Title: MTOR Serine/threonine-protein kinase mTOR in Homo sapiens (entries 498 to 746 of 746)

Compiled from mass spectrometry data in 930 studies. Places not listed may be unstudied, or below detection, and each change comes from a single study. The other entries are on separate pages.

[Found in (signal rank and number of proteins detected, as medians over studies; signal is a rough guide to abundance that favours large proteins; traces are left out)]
- craniopharyngioma | #2300 of 3600 (1 study)
- HMEC-1 cells | #2200 of 3300 (1 study)
- occipital cortex | #2400 of 3800 (1 study)
- interventricular septum | #2900 of 5400 (1 study)
- pelvis bone marrow | #2900 of 5500 (1 study)
- ERα-CALUX cells | #2700 of 4700 (1 study)
- LS174T cells | #3000 of 6000 (1 study)
- urothelial tumor cells | #2400 of 3700 (1 study)
- coronary artery endothelial cells | #2700 of 4800 (1 study)
- left atrium | #2900 of 5300 (1 study)
- SK-HEP-1 cells | #2400 of 3600 (1 study)
- stem cell-derived cardiomyocyte aggregates | #2500 of 4000 (1 study)
- AC16 cells | #3200 of 6500 (2 studies, 3100 to 3300)
- T cells | #2900 of 5100 (3 studies, 2800 to 3200)
- neuroblastoma cells | #2500 of 3800 (1 study)
- iPSC-derived cardiomyocyte differentiation culture | #2600 of 4400 (1 study)
- HEK293T cells (Homo sapiens with Severe acute respiratory syndrome coronavirus 2) | #2900 of 5200 (1 study)
- BE(2)-C cells | #3500 of 7400 (1 study)
- PeTa cells | #2500 of 3700 (1 study)
- gingival fibroblasts (Homo sapiens with Human alphaherpesvirus 1) | #2900 of 5200 (1 study)
- ES-2 cells | #2800 of 4800 (1 study)
- skull bone marrow | #2700 of 4300 (1 study)
- OV231 cells | #3500 of 7200 (1 study)
- SK-N-BE(2) cells | #3300 of 6600 (2 studies, 2300 to 4400)
- prostate cancer cells | #4100 of 9600 (1 study)
- HEK293A cells | #2700 of 4400 (1 study)
- lymphoma cell lines | #4000 of 9100 (1 study)
- KGN cells | #2800 of 4600 (2 studies, 2500 to 3100)
- Burkitt lymphoma tumor | #2900 of 4900 (1 study)
- right atrium | #3000 of 5200 (2 studies, 2800 to 3300)
- transplanted colon organoids | #3400 of 6700 (1 study)
- SNU-387 cells | #3300 of 6300 (2 studies, 2500 to 4200)
- pluripotent stem cell-derived neurons | #2700 of 4100 (1 study)
- mobilized peripheral blood CD34+ cells | #3800 of 8300 (1 study)
- H9 embryonic stem cells | #2900 of 4600 (1 study)
- liver metastasis | #3600 of 7000 (1 study)
- colon goblet cells | #3500 of 6800 (1 study)
- DKFZ-BT66 cells | #3200 of 5700 (1 study)
- intestinal organoid monolayers (Homo sapiens with microbial community) | #3400 of 6300 (1 study)
- SK-MEL-239 cells | #2900 of 4700 (1 study)
- colorectal tumor | #3800 of 8000 (2 studies, 3400 to 4300)
- monocyte-derived mature dendritic cells (Homo sapiens with Human alphaherpesvirus 1) | #2700 of 3900 (1 study)
- metastatic pancreatic ductal adenocarcinoma tumor | #3600 of 7000 (1 study)
- trophoblast stem cells | #3100 of 5200 (2 studies, 2300 to 4000)
- EA.hy926 cells | #3900 of 7900 (2 studies, 3500 to 4200)
- thyroid gland | #2800 of 4000 (1 study)
- IGROV1 cells | #3200 of 5200 (1 study)
- umbilical vein endothelial cells | #3400 of 5900 (3 studies, 2100 to 3500)
- Panc-1 cells | #3600 of 6600 (5 studies, 1100 to 3800)
- skeletal muscle | #3000 of 4700 (3 studies, 2300 to 3300)
- KMS-34 cells | #3000 of 4700 (1 study)
- bile duct | #3000 of 4600 (1 study)
- prostate cancer organoids | #3800 of 7100 (1 study)
- leukemic stem/progenitor cells | #4000 of 7800 (1 study)
- dental pulp stem cells | #3000 of 4400 (1 study)
- CD8+ CAR-T cells | #3600 of 6400 (1 study)
- SK-MEL-2 cells | #3700 of 6600 (1 study)
- H441 cells | #4000 of 7700 (2 studies)
- pancreatic stroma | #3300 of 5300 (1 study)
- neural progenitor cells | #3900 of 7500 (2 studies, 3800 to 4100)
- pluripotent stem cells | #3500 of 5600 (1 study)
- PEO1 cells | #3700 of 6300 (1 study)
- DKFZ-BT40 cells | #3500 of 5600 (1 study)
- A549-ACE2 cells (Homo sapiens with Severe acute respiratory syndrome-related coronavirus) | #3500 of 5700 (1 study)
- oral squamous cell carcinoma | #3200 of 4600 (1 study)
- neutrophils | #3300 of 5000 (1 study)
- jejunal enteroids | #3900 of 6700 (1 study)
- pelvis | #3500 of 5400 (1 study)
- HaCaT cells (Homo sapiens with Human alphaherpesvirus 1) | #3600 of 5800 (1 study)
- microglia | #4100 of 7200 (1 study)
- EBC-1 cells | #4100 of 7100 (1 study)
- AMO-1 cells | #3600 of 5300 (1 study)
- iPSC-derived dopaminergic neurons | #4700 of 8800 (1 study)
- blastocyst | #3900 of 5800 (1 study)
- colon cancer cells | #4000 of 6100 (1 study)
- telencephalic organoids | #4100 of 5900 (1 study)
- NCI-H292 cells | #4100 of 6000 (1 study)
- IMR-90 cells | #4900 of 7500 (1 study)

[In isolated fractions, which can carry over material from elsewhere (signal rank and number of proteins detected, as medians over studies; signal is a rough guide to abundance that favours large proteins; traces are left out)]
- SHEP21N cells, membranes | #140 of 3200 (1 study)
- plasma cells, cell surface | #210 of 3500 (1 study)
- P493-6 cells, membranes | #240 of 2700 (1 study)
- fibroblasts, organelles (Homo sapiens with Murine respirovirus) | #440 of 6700 (1 study)
- HEK293 cells, polysome fractions 9-10 | #290 of 2900 (1 study)
- fibroblasts, organelles | #460 of 6700 (1 study)
- K562 cells, lysosomes | #340 of 3700 (1 study)
- K562 cells, lysosomal insoluble fraction | #410 of 3600 (1 study)
- metastatic melanoma tissue, extracellular vesicles | #540 of 6000 (1 study)
- PANC-1 cells, cell surface | #280 of 1400 (1 study)
- HepG2 cells, mitochondria | #310 of 1700 (1 study)
- LNCaP cells, extracellular vesicles | #480 of 3800 (1 study)
- PNT2 cells, membranes | #500 of 3000 (1 study)
- PC-3 cells, membranes | #630 of 4600 (1 study)
- pancreatic stellate cells, cell surface | #400 of 1800 (1 study)
- MIA PaCa-2 cells, cell surface | #350 of 1300 (1 study)
- PC-3 cells, extracellular vesicles | #590 of 3600 (1 study)
- retinal pigment epithelium, mitochondria-enriched fraction | #660 of 4100 (1 study)
- A549 cells, late endosomes (Homo sapiens with Influenza A virus) | #880 of 7200 (1 study)
- fibroblasts, cytosol (Homo sapiens with Murine respirovirus) | #800 of 5900 (1 study)
- angular gyrus, Sarkosyl-soluble fraction | #670 of 4000 (1 study)
- fibroblasts, cytosol | #820 of 6100 (1 study)
- Huh7 cells, cytoplasm | #850 of 5700 (1 study)
- cerebral cortex, synaptoneurosomes | #820 of 5400 (1 study)
- SK-BR-3 cells, membranes | #590 of 2500 (1 study)
- HEK293T cells, FUS droplets | #620 of 2400 (1 study)
- spinal cord, synaptoneurosomes | #970 of 5500 (1 study)
- cerebral cortex, microvessels | #1000 of 6100 (1 study)
- K562 cells, NP-40-soluble fraction | #990 of 5400 (1 study)
- LAPC-4 cells, extracellular vesicles | #1000 of 5600 (1 study)
- HEK293 cells, polysome fractions 11-20 | #680 of 2300 (1 study)
- AMO-1 cells, cell surface | #870 of 3300 (1 study)
- HEK293T cells, microsomes | #1200 of 6400 (1 study)
- RPMI 8226 cells, cell surface | #930 of 3400 (1 study)
- HEK293T cells, REEP5-positive ER membrane vesicles | #980 of 3700 (1 study)
- angular gyrus, sarkosyl-insoluble fraction | #1600 of 7500 (1 study)
- Jurkat cells, extracellular vesicles | #1300 of 4600 (1 study)
- fibroblasts, nucleus | #1700 of 6600 (1 study)
- fibroblasts, nucleus (Homo sapiens with Murine respirovirus) | #1700 of 6600 (1 study)
- A549 cells, early endosomes (Homo sapiens with Influenza A virus) | #1900 of 7400 (1 study)
- naive pluripotent stem cells, chromatin | #1700 of 5600 (1 study)

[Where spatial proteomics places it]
- cytosol | NCI-H1975 cells, NCI-H2009 cells
- nucleus | CFBE41o- cells

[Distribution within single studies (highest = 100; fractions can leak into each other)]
- Kasumi-1 cells 100, Mono-Mac-6 cells 91, MM6 cells 87, SET-2 cells 82, down to SD-1 cells 43
- fractions of trophectoderm stem cells: nanovesicles 100, extracellular vesicles 71, whole 29
- BLM cells 100, K562 cells 93, LPS141 cells 87, NCI-H2030 cells 84, down to SK-MEL-147 cells 50
- HPAC cells 100, MIA PaCa-2 cells 95, PANC-1 cells 69, AsPC-1 cells 54, down to Panc 10.05 cells 49
- HepG2 cells 100, HuH-1 cells 93, SNU-182 cells 83, Hep3B cells 80, down to PH5CH-LTm cells 36
- NIH:OVCAR-3 cells 100, KURAMOCHI cells 94, OVSAHO cells 78, SK-OV-3 cells 61, down to IGROV1 cells 40
- fractions of neural stem cells: cytosol 100, whole 84, nucleus 20
- K562 cells 100, MOLM-16 cells 78, NOMO-1 cells 29
- fractions of MDA-MB-231 cells: small extracellular vesicles 100, blebbisomes 67, motile vesicles 58, large extracellular vesicles 37

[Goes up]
- human neocortex-derived neuroepithelial stem cell cultures | 30 days of differentiation vs undifferentiated stem cells | 1.5x (n=3)
- human neocortex-derived neuroepithelial stem cell cultures | 60 days of differentiation vs undifferentiated stem cells | 2.1x (n=3)
- human neocortex-derived neuroepithelial stem cell cultures | 90 days of differentiation vs undifferentiated stem cells | 2.1x (n=3)
- 3D spheroids of primary human hepatocytes | serum-free substitute vs fetal bovine serum at seeding, 1 week culture | 1.5x (n=4)
- human HT-1080 fibrosarcoma cells | miR-940 overexpression vs control pre-miR transfection | 1.6x (n=4)
- human hiPSC-derived Ngn2-induced neurons vs human hiPSCs | Ngn2-induced neurons (18 days) vs hiPSCs | 2.1x (n=2)
- human iPSC-derived cells carrying doxycycline-inducible NGN2, cultured feeder-free | day 7 of neuronal induction vs undifferentiated iPSCs | 1.7x (n=3)
- human iPSC-derived cells carrying doxycycline-inducible NGN2, cultured feeder-free | day 14 of neuronal induction vs undifferentiated iPSCs | 1.8x (n=3)
- human iPSC-derived cardiomyocytes | day 60 vs day 5 of maturation, cTnC D65A mutant | 1.9x (n=3)
- iPSC-derived kidney organoids at day 25 of differentiation | hypoxia (1% O2, 48 h) then 5-day normoxic recovery vs normoxia at day 25 | 1.6x (n=4)
- immortalized human KM155C25 skeletal muscle satellite cells | differentiation day 3 (72 h) vs proliferating myoblasts (day -1) | 1.3x (n=3)
- immortalized human KM155C25 skeletal muscle satellite cells | differentiation day 4 (96 h) vs proliferating myoblasts (day -1) | 1.5x (n=3)
- liver tissue from patients with hepatocellular carcinoma | hepatocellular carcinoma tumor vs adjacent non-tumor tissue | 1.6x (n=124)
- human LUHMES cells differentiated towards neurons in culture | day 15 of differentiation vs day 0, wild type | 1.9x (n=3)
- membrane proteins from human lung adenocarcinoma cell lines | CL1-5 cell line vs CL1-0 cell line | 1.7x (n=3)
- primary human myotubes differentiated in culture from skeletal muscle myoblasts in serum-free medium | IGF1 supplementation vs none, day 3 of differentiation | 1.5x (n=4)
- primary human myotubes differentiated in culture from skeletal muscle myoblasts in serum-free medium | day 10 vs day 1 of differentiation, without IGF1 | 3.5x (n=4)
- primary human myotubes differentiated in culture from skeletal muscle myoblasts in serum-free medium | day 10 vs day 1 of differentiation, with IGF1 | 3.1x (n=4)
- formalin-fixed paraffin-embedded pancreas tissue from people | acinar cell carcinoma vs normal | 2.6x (n=9)
- human RD embryonal rhabdomyosarcoma cells | STAU1 knockdown vs control | 2x (n=3)
- human ReNcell neural stem cells differentiated into neurons | day 8 vs day 0 of neuronal induction, 2D culture | 1.5x (n=2)
- human ReNcell neural stem cells differentiated into neurons | day 18 vs day 0 of neuronal induction, 2D culture | 1.4x (n=2)
- human ReNcell neural stem cells differentiated into neurons | day 3 vs day 0 of neuronal induction, 3D culture | 1.3x (n=2)
- human ReNcell neural stem cells differentiated into neurons | day 8 vs day 0 of neuronal induction, 3D culture | 1.6x (n=2)
- human ReNcell neural stem cells differentiated into neurons | day 18 vs day 0 of neuronal induction, 3D culture | 1.8x (n=2)
- human SH-SY5Y neuroblastoma cells | differentiation for 10 days vs undifferentiated, wild type | 1.5x (n=3)
- full-thickness skin biopsies from leg wounds of healthy older adults | 2 days after wounding vs 1 day after wounding | 1.9x (n=14)
- full-thickness skin biopsies from leg wounds of healthy older adults | 7 days after wounding vs 1 day after wounding | 1.6x (n=14)

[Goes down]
- human 22Rv1 prostate cancer cells | PeS-9 (4 µM, 4 h) vs DMSO vehicle | 1.6x (n=3)
- primary B cells isolated from human peripheral blood and cultured | EBV infection (4 days) vs uninfected | 1.3x (n=3)
- primary B cells isolated from human peripheral blood and cultured | EBV infection (7 days) vs uninfected | 1.5x (n=3)
- primary B cells isolated from human peripheral blood and cultured | EBV infection (14 days) vs uninfected | 1.4x (n=3)
- primary B cells isolated from human peripheral blood and cultured | EBV infection (28 days) vs uninfected | 1.6x (n=3)
- chromatin fraction of human BLaER1 cells | 24 h after induction vs uninduced, both DMSO vehicle | 2.2x (n=3)
- brain tissue from human donors | c9+FTLD-TDP vs healthy control | 1.5x (n=10)
- CT5-3hTERT cancer-associated fibroblast spheroids | everolimus vs DMSO | 1.7x (n=3)
- lysosomes purified from human HEK293T cells | LYSET knockout vs wild type | 2.2x (n=3)
- human iPSC-derived NGN2-induced glial-free excitatory neurons (igNeurons) differentiated from iPSCs | day 40 neurons vs undifferentiated iPSCs | 1.8x (n=3)
- intestinal biopsies (ileum or colon) from newly diagnosed, treatment-naive patients and healthy controls | Crohn's disease vs healthy control | 1.8x (n=67)
- lysosomes isolated by Lyso-IP from human K562 CRISPRi cells (total lysosomal extract) | ATP6V1E1 knockdown vs non-targeting control | 1.8x (n=3)
- extracellular vesicles secreted by human MOLM-14 acute myeloid leukemia cells | 100 nM crenolanib vs DMSO control | 1.3x (n=3)
- human PANC-1 pancreatic carcinoma cells | vvDD-IL2 vaccinia virus infection vs mock | 1.3x (n=4)
- chromatin fraction of human U2OS cells | H2O2 (20 min) vs untreated | 2.3x (n=4)

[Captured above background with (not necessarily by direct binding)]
- anti-GFP pull-downs from human 293 cells | GFP-USP11(C318S) pull-down vs GFP alone | 2.4x (n=3)
- PhastID proximity-labeling streptavidin pull-downs from human A549 cells | wild-type KRAS PhastID pull-down vs no-bait control | 130x (n=3)
- PhastID proximity-labeling streptavidin pull-downs from human A549 cells | KRAS G12C PhastID pull-down vs no-bait control | 220x (n=3)
- PhastID proximity-labeling streptavidin pull-downs from human A549 cells | KRAS G12D PhastID pull-down vs no-bait control | 110x (n=3)
- PhastID proximity-labeling streptavidin pull-downs from human A549 cells | KRAS G12V PhastID pull-down vs no-bait control | 23x (n=3)
- streptavidin pull-downs of biotinylated proteins from human cells with doxycycline-inducible TurboID fusions | RAF1 catalytic domain-TurboID vs GFP-TurboID, both in full medium | 2x (n=3)
- streptavidin pull-downs of BN2-labeled proteins from human cells with doxycycline-inducible APEX2-ILK | APEX2-ILK induced vs not induced | 2x (n=3)
- Sec61b pull-downs from human HEK293 cells | wild-type Sec61b pull-down vs control pull-down | 26x (n=2)
- Sec61b pull-downs from human HEK293 cells | wild-type Sec61b pull-down with ER stress-inducing drug vs control pull-down | 23x (n=2)
- anti-FLAG pull-downs from human Flp-In T-REx HEK293 cells inducibly expressing V5-FLAG-tagged GCase or empty vector | wild-type GCase pull-down vs empty vector control | 3.5x (n=2)
- APEX2 proximity-labelling streptavidin pull-downs from human HEK293 Flp-In T-REx cells | APEX2-ULK1 vs APEX2 alone, both with non-targeting siRNA | 4.5x (n=3)
- APEX2 proximity-labelling streptavidin pull-downs from human HEK293 Flp-In T-REx cells | APEX2-ULK1 vs APEX2 alone, both with FIP200 siRNA | 2.5x (n=3)
- lysosome immunoprecipitations from human 293T cells expressing tagged TMEM192 | TMEM192-3xHA vs TMEM192-2xFLAG IP, in TECPR2 mutant cells | 3x (n=4)
- streptavidin pull-downs from human HEK293T cells | miniTurbo-CSNK1G1 (30 min biotin) vs miniTurbo-V5 alone (60 min biotin) | quantified only in CK1γ1 bait (n=3)
- anti-GFP BiCAP pull-downs from human HEK293T cells co-expressing V1 and V2 constructs | FAM134B BiCAP pull-down vs control vector pull-down | 2.5x (n=3)
- anti-GFP BiCAP pull-downs from human HEK293T cells co-expressing V1 and V2 constructs | FAM134B BiCAP pull-down vs control vector pull-down, both with Torin 1 | 3.1x (n=3)
- streptavidin pull-downs of APEX2-biotinylated proteins from human HEK293T cells | lysosomal APEX2 (LAMP1) vs cytosolic APEX2 (NES) | 10x (n=3)
- streptavidin pull-downs of APEX2-biotinylated proteins from human HEK293T cells | late endosome/lysosome APEX2 (LAMTOR1) vs cytosolic APEX2 (NES) | 2.5x (n=3)
- anti-His magnetic bead pull-downs from lysates of human Huh7 cells | His-VHHp62 pull-down vs beads without VHHp62 | 5.6x (n=3)
- anti-FLAG pull-downs from human LS174T colon epithelial cells | IRE1β-FLAG pull-down vs control without transgene | quantified only in IRE1β-FLAG (n=3)
- anti-FLAG pull-downs from human MDA-MB-231 cells | Flag-UBL3 pull-down vs Flag-UBL3 C113/114A mutant pull-down | quantified only in Flag-UBL3 (n=3)
- streptavidin pull-downs of biotinylated proteins from human MRC-5/hTERT lung fibroblasts expressing TurboID fusions | TYK2-TurboID vs TurboID-GFP-NES, no IFN-α2 | quantified only in TYK2 0 min (n=3)
- anti-Flag pull-downs from human SW620 colorectal cancer cells | SLAP-Flag pull-down vs control pull-down | 4.1x (n=3)
- anti-GFP pull-downs from human U2OS cells | GFP-FAM134B pull-down vs GFP alone | 2.7x (n=3)
- APEX2 proximity-labelling streptavidin pull-downs from human U2OS Flp-In T-REx cells expressing mitochondria-anchored FRB-FIS1 | APEX2-ULK1 wild type vs APEX2 alone, both tethered to mitochondria | 4.9x (n=3)
- APEX2 proximity-labelling streptavidin pull-downs from human U2OS Flp-In T-REx cells expressing mitochondria-anchored FRB-FIS1 | APEX2-ULK1-K46I vs APEX2 alone, both tethered to mitochondria | 4x (n=3)

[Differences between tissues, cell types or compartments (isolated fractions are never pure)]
- Homo sapiens A549 cells | late vs early endosomes, infected without amphotericin B | 2.7x higher (n=3)
- extracellular vesicles isolated by density gradient from postmortem brain tissue of individuals with Alzheimer's disease | density fraction 4 (endo-lysosomal-enriched EVs) vs fraction 1 (plasma membrane-enriched EVs) | 1.8x higher (n=8)
- washed milk fat globules from human breast milk | milk fat globule membrane fraction vs intact milk fat globules | 3.7x higher (n=12)
- Homo sapiens CD4+ T cells | nucleus vs cytosol, resting cells | 2.2x lower (n=3)
- Homo sapiens CD4+ T cells | membrane/organelle fraction vs cytosol, resting cells | 1.5x lower (n=3)
- conditioned medium of human DiFi colorectal cancer cells | supermeres vs extracellular vesicle pellet, 3D culture | quantified only in EV pellet 3D (n=3)
- laser-capture microdissected formalin-fixed lung tissue from humans | fibroblastic foci vs IPF alveoli | 6.3x lower (n=12)
- Homo sapiens | foreskin fibroblasts vs HS980 embryonic stem cells | 1.4x higher (n=3)
- Homo sapiens HEK293F cells | nuclear fraction vs cytoplasmic fraction | 1.8x lower (n=4)
- Homo sapiens | HepG2 cells vs PH5CH hepatocytes | 1.8x higher (n=3)
- Homo sapiens | hiPS cells vs HEK293 cells, both carrying inducible KRAB-dCas9 | 2.3x lower (n=3)
- Homo sapiens | KURAMOCHI vs CAOV3 cells | 1.6x higher (n=6)
- extracellular vesicles from human MDA-MB-231 breast cancer cells | MoVes vs small EVs | 1.6x lower (n=3)
- human neural stem cells | nucleus vs whole cell input | 4x lower (n=4)
- human neural stem cells | nucleus vs cytosol | 4.8x lower (n=4)
- human SW620 colorectal cancer cells | small extracellular vesicles vs cell lysate | quantified only in SW620 sEV (n=3)
- human SW620 colorectal cancer cells | large extracellular vesicles vs cell lysate | quantified only in SW620 lEV (n=3)
- human SW620 colorectal cancer cells | small membrane-bound remnants vs cell lysate | quantified only in SW620 sMB-R (n=3)
- Homo sapiens trophectoderm stem cells | extracellular vesicles vs whole cell lysate | 2.6x higher (n=6)

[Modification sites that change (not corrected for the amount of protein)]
- S1261 phosphorylation (P42345): human BL-2 Burkitt lymphoma cells | 30 min anti-IgM stimulation vs unstimulated, both with DMSO solvent | 1.7x lower (n=2)
- S1261 phosphorylation (P42345): human HCT116 cells | Salmonella infection (2 h) vs uninfected | 1.7x higher (n=3)
- S1261 phosphorylation (P42345): left ventricle myocardium of adult humans | advanced heart failure vs non-failing control | 2.3x higher (n=8)
- S1261 phosphorylation (P42345): human Jurkat T cells | activation for 6 h vs unstimulated | 3x lower (n=3)
- S1261 phosphorylation (P42345): human ML-1 cells | 10% serum (10 min) vs untreated | 1.5x higher (n=4)
- S1261 phosphorylation (P42345): human OVCAR5 ovarian cancer cells | cisplatin for 24 h vs untreated, V5-CT45 cells | 3.9x lower (n=4)
- S1261 phosphorylation (P42345): human PANC-1 pancreatic carcinoma cells | vvDD-IL2 vaccinia virus infection vs mock | 1.3x lower (n=4)
- S1276 phosphorylation (P42345): human MCF7 breast cancer cells | long-term estrogen-deprived (LTED) vs parental, both serum-starved and unstimulated | 3.9x higher (n=3)
- S1418 phosphorylation (P42345): human BT-474 cells | 10% serum (10 min) vs untreated | 2.6x lower (n=4)
- S2448 phosphorylation (P42345): human HaCaT cells | 10% serum (10 min) vs untreated | 2.8x higher (n=4)
- S2454 phosphorylation (P42345): human PANC-1 pancreatic carcinoma cells | vvDD-IL2 vaccinia virus infection vs mock | 1.9x lower (n=4)
- S2478 phosphorylation (P42345): human cardiac myocytes (HCM) in culture | 10% serum (10 min) vs untreated | 2.4x higher (n=4)
- S2478 phosphorylation (P42345): human PANC-1 pancreatic carcinoma cells | vvDD-IL2 vaccinia virus infection vs mock | 1.6x lower (n=4)
- S2478 and/or S2481 phosphorylation (P42345): human pancreatic ductal adenocarcinoma cells | copanlisib (24 h) vs vehicle control (24 h) | 2.1x lower (n=3)
- S2478 and/or S2481 phosphorylation (P42345): human pancreatic ductal adenocarcinoma cells | copanlisib plus subasumstat (24 h) vs vehicle control (24 h) | 1.9x lower (n=3)
- S2481 phosphorylation (P42345): human cardiac myocytes (HCM) in culture | 10% serum (10 min) vs untreated | 2.4x higher (n=4)
- S2481 phosphorylation (P42345): human PANC-1 pancreatic carcinoma cells | vvDD-IL2 vaccinia virus infection vs mock | 1.6x lower (n=4)
- S2481 phosphorylation (P42345): human skin-derived mast cells cultured from skin | SCF (8 min) vs untreated | 2.3x higher (n=3)
- S2481 phosphorylation (P42345): human skin-derived mast cells cultured from foreskin tissue | SCF (8 min) vs untreated | 2.3x higher (n=3)
- S567 phosphorylation (P42345): human DLD-1 cells | 10% serum (10 min) vs untreated | 1.6x higher (n=4)
- T1162 phosphorylation (P42345): human cardiac myocytes (HCM) in culture | 10% serum (10 min) vs untreated | 1.7x higher (n=4)
- T1162 phosphorylation (P42345): human DLD-1 cells | 10% serum (10 min) vs untreated | 2.3x higher (n=4)
- T1162 phosphorylation (P42345): human HaCaT cells | 10% serum (10 min) vs untreated | 5x higher (n=4)
- T1162 phosphorylation (P42345): human MM.1S multiple myeloma cells | 18 nM carfilzomib (24 h) vs DMSO | 16x higher (n=3)
- T1162 phosphorylation (P42345): human MM.1S multiple myeloma cells | z-VAD-FMK added to carfilzomib vs carfilzomib alone | 2.2x higher (n=3)
- T1262 phosphorylation (P42345): human PANC-1 pancreatic carcinoma cells | vvDD-IL2 vaccinia virus infection vs mock | 1.7x lower (n=4)
- T2474 phosphorylation (P42345): human A549 cells | HBSS starvation (1 h) vs fed DMEM | 2.1x lower (n=6)
- T2474 phosphorylation (P42345): human cardiac myocytes (HCM) in culture | 10% serum (10 min) vs untreated | 3.3x higher (n=4)
- T2474 phosphorylation (P42345): human HaCaT cells | 10% serum (10 min) vs untreated | 24x higher (n=4)
- T2474 phosphorylation (P42345): human HepG2 cells | 10% serum (10 min) vs untreated | 13x higher (n=4)
- T2474 phosphorylation (P42345): human PANC-1 pancreatic carcinoma cells | vvDD-IL2 vaccinia virus infection vs mock | 1.7x lower (n=4)